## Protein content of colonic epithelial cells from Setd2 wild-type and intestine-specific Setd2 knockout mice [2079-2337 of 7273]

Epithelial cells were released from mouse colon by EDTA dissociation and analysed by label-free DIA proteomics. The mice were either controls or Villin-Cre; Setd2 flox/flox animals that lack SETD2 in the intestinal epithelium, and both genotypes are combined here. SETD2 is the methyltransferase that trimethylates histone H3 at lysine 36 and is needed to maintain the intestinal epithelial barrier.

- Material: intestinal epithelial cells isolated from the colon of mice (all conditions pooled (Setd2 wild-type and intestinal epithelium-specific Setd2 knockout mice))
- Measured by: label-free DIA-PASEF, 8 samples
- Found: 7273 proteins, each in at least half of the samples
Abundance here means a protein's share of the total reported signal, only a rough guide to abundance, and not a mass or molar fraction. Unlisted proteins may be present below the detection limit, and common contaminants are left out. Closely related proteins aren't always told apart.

| rank | gene name | accession | share (ppm) | detected in |
| --- | --- | --- | --- | --- |
| 2079 | Rab27b | Q99P58 | 57 | 8/8 |
| 2080 | Thoc1 | Q8R3N6 | 57 | 8/8 |
| 2081 | Arfgef1 | G3X9K3 | 57 | 8/8 |
| 2082 | Naxd | Q9CZ42 | 57 | 8/8 |
| 2083 | Psen1 | P49769 | 57 | 8/8 |
| 2084 | Emc8 | O70378 | 57 | 8/8 |
| 2085 | Csde1 | Q91W50 | 57 | 8/8 |
| 2086 | Map2k3 | O09110 | 57 | 8/8 |
| 2087 | Farsa | Q8C0C7 | 57 | 8/8 |
| 2088 | Irf2bp2 | E9Q1P8 | 57 | 8/8 |
| 2089 | Plbd1 | Q8VCI0 | 56 | 8/8 |
| 2090 | Mettl26 | Q9DCS2 | 56 | 8/8 |
| 2091 | Srrm2 | Q8BTI8 | 56 | 8/8 |
| 2092 | Pgm1 | Q9D0F9 | 56 | 8/8 |
| 2093 | Mccc2 | Q3ULD5 | 56 | 8/8 |
| 2094 | Vsig10 | D3YX43 | 56 | 8/8 |
| 2095 | Nptn | P97300 | 56 | 8/8 |
| 2096 | Abcf2 | Q99LE6 | 56 | 8/8 |
| 2097 | Bckdha | P50136 | 56 | 8/8 |
| 2098 | Ddx46 | Q569Z5 | 56 | 8/8 |
| 2099 | Mrpl13 | Q9D1P0 | 56 | 8/8 |
| 2100 | Eif3d | O70194 | 56 | 8/8 |
| 2101 | Rp2 | Q9EPK2 | 56 | 8/8 |
| 2102 | Mrpl44 | Q9CY73 | 56 | 8/8 |
| 2103 | Ccnk | O88874 | 56 | 8/8 |
| 2104 | Mrps31 | Q61733 | 56 | 8/8 |
| 2105 | Tbc1d8b | A3KGB4 | 56 | 8/8 |
| 2106 | Creld2 | Q9CYA0 | 56 | 8/8 |
| 2107 | Agpat5 | Q9D1E8 | 56 | 8/8 |
| 2108 | Map7 | O88735 | 56 | 8/8 |
| 2109 | Agk | Q9ESW4 | 56 | 8/8 |
| 2110 | Plpbp | Q9Z2Y8 | 56 | 8/8 |
| 2111 | Cd2ap | Q9JLQ0 | 56 | 8/8 |
| 2112 | Ppp2r2a | Q6P1F6 | 56 | 8/8 |
| 2113 | Rprd1b | Q9CSU0 | 56 | 8/8 |
| 2114 | Niban1 | Q3UW53 | 56 | 8/8 |
| 2115 | Tbrg4 | Q91YM4 | 56 | 8/8 |
| 2116 | Naa15 | Q80UM3 | 56 | 8/8 |
| 2117 | Mrps28 | Q9CY16 | 56 | 8/8 |
| 2118 | Tmem87a | Q8BXN9 | 56 | 8/8 |
| 2119 | Pdk3 | Q922H2 | 56 | 8/8 |
| 2120 | Dctn3 | Q9Z0Y1 | 56 | 8/8 |
| 2121 | Chst4 | Q9R1I1 | 56 | 8/8 |
| 2122 | Atl3 | Q91YH5 | 56 | 8/8 |
| 2123 | Acot11 | Q8VHQ9 | 55 | 8/8 |
| 2124 | Ube2v1 | Q9CZY3 | 55 | 8/8 |
| 2125 | Wbp11 | Q923D5 | 55 | 8/8 |
| 2126 | Iglv1 | A0A075B663 | 55 | 8/8 |
| 2127 | Capn2 | O08529 | 55 | 8/8 |
| 2128 | Mbnl2 | Q8C181 | 55 | 8/8 |
| 2129 | Get4 | Q9D1H7 | 55 | 8/8 |
| 2130 | Sis | F8VQM5 | 55 | 8/8 |
| 2131 | Tnpo1 | Q8BFY9 | 55 | 8/8 |
| 2132 | Casp3 | P70677 | 55 | 8/8 |
| 2133 | Klc4 | Q9DBS5 | 55 | 8/8 |
| 2134 | Sqle | P52019 | 55 | 8/8 |
| 2135 | Smarce1 | O54941 | 55 | 8/8 |
| 2136 | Pml | Q60953 | 55 | 8/8 |
| 2137 | Lsr | Q99KG5 | 55 | 8/8 |
| 2138 | Myo1b | P46735 | 55 | 8/8 |
| 2139 | Pls3 | Q99K51 | 55 | 8/8 |
| 2140 | Nmt1 | O70310 | 55 | 8/8 |
| 2141 | Pdlim5 | Q8CI51 | 55 | 8/8 |
| 2142 | Dcxr | Q91X52 | 55 | 8/8 |
| 2143 | Srpra | Q9DBG7 | 55 | 8/8 |
| 2144 | Lyn | P25911 | 55 | 8/8 |
| 2145 | Anpep | P97449 | 55 | 8/8 |
| 2146 | Selenos | Q9BCZ4 | 54 | 8/8 |
| 2147 | Ptpa | P58389 | 54 | 8/8 |
| 2148 | Smarcd2 | Q99JR8 | 54 | 8/8 |
| 2149 | Ncoa5 | Q91W39 | 54 | 8/8 |
| 2150 | Dctn1 | O08788 | 54 | 8/8 |
| 2151 | Slc25a22 | Q9D6M3 | 54 | 8/8 |
| 2152 | Vps51 | Q3UVL4 | 54 | 8/8 |
| 2153 | Mcm3 | P25206 | 54 | 8/8 |
| 2154 | Spryd4 | Q91WK1 | 54 | 8/8 |
| 2155 | Ncbp1 | Q3UYV9 | 54 | 8/8 |
| 2156 | Clpx | Q9JHS4 | 54 | 8/8 |
| 2157 | Nxpe4 | Q52KP5 | 54 | 8/8 |
| 2158 | Farp1 | F8VPU2 | 54 | 8/8 |
| 2159 | Man1a2 | P39098 | 54 | 8/8 |
| 2160 | Nmi | O35309 | 54 | 8/8 |
| 2161 | Ddah1 | Q9CWS0 | 54 | 8/8 |
| 2162 | Tgm2 | P21981 | 54 | 8/8 |
| 2163 | Tcea1 | P10711 | 54 | 8/8 |
| 2164 | Ush1c | Q9ES64 | 54 | 8/8 |
| 2165 | Nedd8 | P29595 | 54 | 8/8 |
| 2166 | Coasy | Q9DBL7 | 54 | 8/8 |
| 2167 | Trmt112 | Q9DCG9 | 54 | 8/8 |
| 2168 | Enpep | P16406 | 54 | 8/8 |
| 2169 | Smarca4 | Q3TKT4 | 54 | 8/8 |
| 2170 | Tmx3 | Q8BXZ1 | 54 | 8/8 |
| 2171 | Aup1 | P70295 | 54 | 8/8 |
| 2172 | Golga3 | P55937 | 54 | 8/8 |
| 2173 | Trabd | Q99JY4 | 54 | 8/8 |
| 2174 | Upf1 | Q9EPU0 | 54 | 8/8 |
| 2175 | Add3 | Q9QYB5 | 54 | 8/8 |
| 2176 | Galnt10 | Q6P9S7 | 53 | 8/8 |
| 2177 | Hspa13 | Q8BM72 | 53 | 8/8 |
| 2178 | Eea1 | Q8BL66 | 53 | 8/8 |
| 2179 | Tmlhe | Q91ZE0 | 53 | 8/8 |
| 2180 | Flii | Q9JJ28 | 53 | 8/8 |
| 2181 | Srp68 | Q8BMA6 | 53 | 8/8 |
| 2182 | Chga | P26339 | 53 | 8/8 |
| 2183 | Otud7b | B2RUR8 | 53 | 8/8 |
| 2184 | Mtnd1 | P03888 | 53 | 8/8 |
| 2185 | Pld3 | O35405 | 53 | 8/8 |
| 2186 | Glul | P15105 | 53 | 8/8 |
| 2187 | Apoa4 | P06728 | 53 | 8/8 |
| 2188 | Bcl7c | O08664 | 53 | 8/8 |
| 2189 | Poldip2 | Q91VA6 | 53 | 8/8 |
| 2190 | Scamp1 | Q8K021 | 53 | 8/8 |
| 2191 | Hmox2 | O70252 | 53 | 8/8 |
| 2192 | Mcm5 | P49718 | 53 | 8/8 |
| 2193 | Xrn2 | Q9DBR1 | 53 | 8/8 |
| 2194 | Esyt1 | Q3U7R1 | 53 | 8/8 |
| 2195 | Msh2 | P43247 | 53 | 8/8 |
| 2196 | H2-T3 | P14432 | 53 | 8/8 |
| 2197 | Psmd5 | Q8BJY1 | 53 | 8/8 |
| 2198 | Psmd12 | Q9D8W5 | 53 | 8/8 |
| 2199 | Atp1b3 | P97370 | 53 | 8/8 |
| 2200 | Insl5 | Q9WUG6 | 53 | 8/8 |
| 2201 | Cstf3 | Q99LI7 | 53 | 8/8 |
| 2202 | Plcd1 | Q8R3B1 | 53 | 8/8 |
| 2203 | Pura | P42669 | 53 | 8/8 |
| 2204 | Coq5 | Q9CXI0 | 53 | 8/8 |
| 2205 | Dut | Q9CQ43 | 53 | 8/8 |
| 2206 | Mylk | Q6PDN3 | 53 | 8/8 |
| 2207 | Ighv1-42 | A0A075B5V6 | 53 | 8/8 |
| 2208 | Ppie | Q9QZH3 | 53 | 8/8 |
| 2209 | Mgat4a | Q812G0 | 52 | 8/8 |
| 2210 | Thoc3 | Q8VE80 | 52 | 8/8 |
| 2211 | Snap23 | O09044 | 52 | 8/8 |
| 2212 | Apoe | P08226 | 52 | 8/8 |
| 2213 | Rsu1 | Q01730 | 52 | 8/8 |
| 2214 | Gns | Q8BFR4 | 52 | 8/8 |
| 2215 | Ada | P03958 | 52 | 8/8 |
| 2216 | Rbm22 | Q8BHS3 | 52 | 8/8 |
| 2217 | Diaph1 | O08808 | 52 | 8/8 |
| 2218 | Rnf2 | Q9CQJ4 | 52 | 8/8 |
| 2219 | Chmp1a | Q921W0 | 52 | 8/8 |
| 2220 | Slc35b2 | Q91ZN5 | 52 | 8/8 |
| 2221 | Aqr | Q8CFQ3 | 52 | 8/8 |
| 2222 | Stat3 | P42227 | 52 | 8/8 |
| 2223 | Csnk1g3 | Q8C4X2 | 52 | 8/8 |
| 2224 | Snx5 | Q9D8U8 | 52 | 8/8 |
| 2225 | Stom | P54116 | 52 | 8/8 |
| 2226 | Cyp2j6 | O54750 | 52 | 8/8 |
| 2227 | Pdcd6 | P12815 | 52 | 8/8 |
| 2228 | Tex264 | E9Q137 | 52 | 8/8 |
| 2229 | Mboat7 | Q8CHK3 | 52 | 8/8 |
| 2230 | Specc1l | Q2KN98 | 52 | 8/8 |
| 2231 | Adnp | Q9Z103 | 52 | 8/8 |
| 2232 | Nt5c3a | Q9D020 | 52 | 8/8 |
| 2233 | Nfs1 | Q9Z1J3 | 52 | 8/8 |
| 2234 | Mrps11 | Q9DCA2 | 52 | 8/8 |
| 2235 | Abi1 | Q8CBW3 | 52 | 8/8 |
| 2236 | Chmp1b1 | Q99LU0 | 52 | 8/8 |
| 2237 | Gpt | Q8QZR5 | 52 | 8/8 |
| 2238 | Prrc1 | Q3UPH1 | 52 | 8/8 |
| 2239 | Vps4b | P46467 | 52 | 8/8 |
| 2240 | Tmprss4 | Q8VCA5 | 52 | 8/8 |
| 2241 | Crot | Q9DC50 | 51 | 8/8 |
| 2242 | As3mt | Q91WU5 | 51 | 8/8 |
| 2243 | Taf15 | Q8BQ46 | 51 | 8/8 |
| 2244 | Slc25a15 | Q9WVD5 | 51 | 8/8 |
| 2245 | Dnajc8 | Q6NZB0 | 51 | 8/8 |
| 2246 | Sort1 | Q6PHU5 | 51 | 8/8 |
| 2247 | Epb41l2 | O70318 | 51 | 8/8 |
| 2248 | Mark2 | Q05512 | 51 | 8/8 |
| 2249 | Hsbp1 | Q9CQZ1 | 51 | 8/8 |
| 2250 | Rnf149 | Q3U2C5 | 51 | 8/8 |
| 2251 | Mmgt1 | Q8K273 | 51 | 8/8 |
| 2252 | Smc2 | Q8CG48 | 51 | 8/8 |
| 2253 | Colgalt1 | Q8K297 | 51 | 8/8 |
| 2254 | Rpa2 | Q62193 | 51 | 8/8 |
| 2255 | Ptgr1 | Q91YR9 | 51 | 8/8 |
| 2256 | Rab27a | Q9ERI2 | 51 | 8/8 |
| 2257 | Htatip2 | Q9Z2G9 | 51 | 8/8 |
| 2258 | Nectin2 | P32507 | 51 | 8/8 |
| 2259 | Cers5 | Q9D6K9 | 51 | 8/8 |
| 2260 | Stx5 | Q8K1E0 | 51 | 8/8 |
| 2261 | Prkg2 | Q61410 | 51 | 8/8 |
| 2262 | Gsdmc3 | Q8CB12 | 51 | 8/8 |
| 2263 | Degs2 | Q8R2F2 | 51 | 8/8 |
| 2264 | Man2b1 | O09159 | 51 | 8/8 |
| 2265 | Smim20 | D3Z7Q2 | 51 | 8/8 |
| 2266 | Mcm2 | P97310 | 51 | 8/8 |
| 2267 | Aacs | Q9D2R0 | 51 | 8/8 |
| 2268 | Rars2 | Q3U186 | 51 | 8/8 |
| 2269 | Coro7 | Q9D2V7 | 51 | 8/8 |
| 2270 | Atpaf2 | Q91YY4 | 51 | 8/8 |
| 2271 | Igkv8-27 | A0A075B5N4 | 51 | 8/8 |
| 2272 | Cavin1 | O54724 | 51 | 8/8 |
| 2273 | Rida | P52760 | 51 | 8/8 |
| 2274 | Slc15a1 | Q9JIP7 | 51 | 8/8 |
| 2275 | Hspa1b | P17879 | 51 | 8/8 |
| 2276 | Ifngr1 | P15261 | 51 | 8/8 |
| 2277 | Cdcp1 | Q5U462 | 51 | 8/8 |
| 2278 | Dars2 | Q8BIP0 | 51 | 8/8 |
| 2279 | Epb41 | P48193 | 51 | 8/8 |
| 2280 | Hpcal1 | P62748 | 50 | 8/8 |
| 2281 | Usp10 | P52479 | 50 | 8/8 |
| 2282 | Hectd3 | Q3U487 | 50 | 8/8 |
| 2283 | Tspan31 | Q9CQ88 | 50 | 8/8 |
| 2284 | Oxnad1 | Q8VE38 | 50 | 8/8 |
| 2285 | Sephs1 | Q8BH69 | 50 | 8/8 |
| 2286 | Abcb7 | Q61102 | 50 | 8/8 |
| 2287 | Mbd2 | Q9Z2E1 | 50 | 8/8 |
| 2288 | Otub1 | Q7TQI3 | 50 | 8/8 |
| 2289 | Ide | Q9JHR7 | 50 | 8/8 |
| 2290 | Ern2 | Q9Z2E3 | 50 | 8/8 |
| 2291 | Cluh | Q5SW19 | 50 | 8/8 |
| 2292 | Lrrfip2 | Q91WK0 | 50 | 8/8 |
| 2293 | Polr2c | P97760 | 50 | 8/8 |
| 2294 | Ints3 | Q7TPD0 | 50 | 8/8 |
| 2295 | Cwh43 | Q91YL7 | 50 | 8/8 |
| 2296 | Cox15 | Q8BJ03 | 50 | 8/8 |
| 2297 | Bcl2l14 | Q9CPT0 | 50 | 8/8 |
| 2298 | Rps6ka3 | P18654 | 50 | 8/8 |
| 2299 | Nit2 | Q9JHW2 | 50 | 8/8 |
| 2300 | Ikbip | Q9DBZ1 | 50 | 7/8 |
| 2301 | Cd81 | P35762 | 50 | 8/8 |
| 2302 | Mrpl3 | Q99N95 | 50 | 8/8 |
| 2303 | Dpp3 | Q99KK7 | 50 | 8/8 |
| 2304 | Prpf3 | Q922U1 | 50 | 8/8 |
| 2305 | Tmem120a | Q8C1E7 | 50 | 8/8 |
| 2306 | Rhot1 | Q8BG51 | 50 | 8/8 |
| 2307 | Cldn8 | Q9Z260 | 50 | 8/8 |
| 2308 | Trim14 | Q8BVW3 | 50 | 8/8 |
| 2309 | Elob | P62869 | 50 | 8/8 |
| 2310 | Cox7a2l | Q61387 | 50 | 8/8 |
| 2311 | Dglucy | Q8BH86 | 50 | 8/8 |
| 2312 | Chmp2a | Q9DB34 | 50 | 8/8 |
| 2313 | Kiaa1671 | Q8BRV5 | 50 | 8/8 |
| 2314 | Zfpl1 | Q9DB43 | 50 | 8/8 |
| 2315 | Ephb2 | P54763 | 50 | 8/8 |
| 2316 | Efna1 | P52793 | 50 | 8/8 |
| 2317 | Atp9a | O70228 | 50 | 8/8 |
| 2318 | Cdc16 | Q8R349 | 50 | 8/8 |
| 2319 | Cops4 | O88544 | 49 | 8/8 |
| 2320 | Gda | Q9R111 | 49 | 8/8 |
| 2321 | Birc6 | O88738 | 49 | 8/8 |
| 2322 | Lyar | Q08288 | 49 | 8/8 |
| 2323 | Coq8a | Q60936 | 49 | 8/8 |
| 2324 | Cdk2ap1 | O35207 | 49 | 8/8 |
| 2325 | Chmp3 | Q9CQ10 | 49 | 8/8 |
| 2326 | Igf2r | Q07113 | 49 | 8/8 |
| 2327 | Rrp12 | Q6P5B0 | 49 | 8/8 |
| 2328 | Styk1 | Q6J9G1 | 49 | 8/8 |
| 2329 | Fndc3a | Q8BX90 | 49 | 8/8 |
| 2330 | Hars2 | Q99KK9 | 49 | 8/8 |
| 2331 | Kdm3b | Q6ZPY7 | 49 | 8/8 |
| 2332 | Polr2e | Q80UW8 | 49 | 8/8 |
| 2333 | Dnajb1 | Q9QYJ3 | 49 | 8/8 |
| 2334 | Numb | Q9QZS3 | 49 | 8/8 |
| 2335 | Ifit1bl1 | D3Z6F0 | 49 | 8/8 |
| 2336 | Zmpste24 | Q80W54 | 49 | 8/8 |
| 2337 | Ephx1 | Q9D379 | 49 | 8/8 |